## Transposon Ty1-NL1 Gag-Pol polyprotein (TY1B-NL1), Saccharomyces cerevisiae [Q12112]

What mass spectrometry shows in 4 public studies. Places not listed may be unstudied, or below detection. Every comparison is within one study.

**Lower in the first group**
- Saccharomyces cerevisiae BY4741 cells; 2 h glycerol at 37°C vs glucose, wild type: 2.8x (n=4)
- clarified lysate of Saccharomyces cerevisiae BY4742 cells from log-phase culture; desiccated and rehydrated soluble fraction vs total lysate: 2.7x (n=3)
- Saccharomyces cerevisiae cells; strain YSy764 vs wild-type BY4741, both in SC medium: 3.9x (n=3)

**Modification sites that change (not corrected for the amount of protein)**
- S1095 phosphorylation (Q12112): Saccharomyces cerevisiae BY4741 cells; starvation vs exponential growth: 7.4x lower (n=2)
- S38 phosphorylation (Q12112): Saccharomyces cerevisiae BY4741 cells; starvation vs exponential growth: 5.1x lower (n=2)
- S47 phosphorylation (Q12112): Saccharomyces cerevisiae BY4741 cells; starvation vs exponential growth: 3.1x lower (n=2)
- S960 phosphorylation (Q12112): Saccharomyces cerevisiae BY4741 cells; starvation vs exponential growth: 2.4x lower (n=2)
- S964 phosphorylation (Q12112): Saccharomyces cerevisiae BY4741 cells; starvation vs exponential growth: 4x lower (n=2)
- T421 phosphorylation (Q12112): Saccharomyces cerevisiae BY4741 cells; starvation vs exponential growth: 1.6x lower (n=2)
- T962 phosphorylation (Q12112): Saccharomyces cerevisiae BY4741 cells; starvation vs exponential growth: quantified only in Exponential (n=2)